## MAP2K6 – mitogen-activated protein kinase kinase, Macaca fascicularis

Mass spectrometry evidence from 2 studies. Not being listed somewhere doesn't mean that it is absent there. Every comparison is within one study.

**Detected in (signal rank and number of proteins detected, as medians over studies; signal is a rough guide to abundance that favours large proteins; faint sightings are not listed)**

- cerebral cortex [no. 2400 of 5300 (1 study)]
- spinal cord [no. 2800 of 5200 (1 study)]

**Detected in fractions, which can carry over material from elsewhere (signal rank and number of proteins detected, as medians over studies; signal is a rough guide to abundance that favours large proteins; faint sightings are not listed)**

- cerebral cortex, synaptosomes [no. 1900 of 7900 (1 study)]